**YAP1802 (Clathrin coat assembly protein AP180B), Saccharomyces cerevisiae**

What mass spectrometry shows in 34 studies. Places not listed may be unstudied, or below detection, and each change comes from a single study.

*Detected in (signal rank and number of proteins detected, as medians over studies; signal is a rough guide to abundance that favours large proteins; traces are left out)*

cultured cells [#2300 of 3800 (28 studies, middle half 2000 to 2400)]

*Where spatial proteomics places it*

plasma membrane [yeast cells]

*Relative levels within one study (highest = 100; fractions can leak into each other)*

fractions of cultured cells: ER membranes, Rtn1 immunoisolation 100, crude membranes 42, whole 24, carbonate-washed membranes 23
fractions of cultured cells: 30 kDa filter retentate 100, 100 kDa filter retentate 37, 50 kDa filter retentate 31

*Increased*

heat stress (39 C) vs unstressed, supernatant fraction — high-speed sedimentation fractions of cross-linked lysate of Saccharomyces cerevisiae cells expressing Myc-tagged Tpk3 — 1.8-fold (n=3)

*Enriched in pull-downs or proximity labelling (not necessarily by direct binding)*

GFP-Sgt1 pull-down vs GFP alone, at 30 °C — anti-GFP pull-downs from Saccharomyces cerevisiae cells expressing GFP or GFP-Sgt1 — 2.1-fold (n=4)
GFP-Sgt1 pull-down vs GFP alone, after heat shock at 42 °C for 30 min — anti-GFP pull-downs from Saccharomyces cerevisiae cells expressing GFP or GFP-Sgt1 — 2.5-fold (n=4)
eGFP-Atg8 pull-down vs untagged control — anti-GFP pull-downs from rapamycin-treated Saccharomyces cerevisiae cells — 5.8-fold (n=4)
EWS::FLI1-expressing cells vs empty plasmid cells, anti-EWSR1 pull-down — anti-EWSR1 immunoprecipitates from Saccharomyces cerevisiae cells — 2.3-fold (n=3)

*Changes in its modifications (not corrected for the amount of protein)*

S284 phosphorylation (P53309): starvation vs exponential growth — Saccharomyces cerevisiae BY4741 cells — 6.1-fold higher (n=2)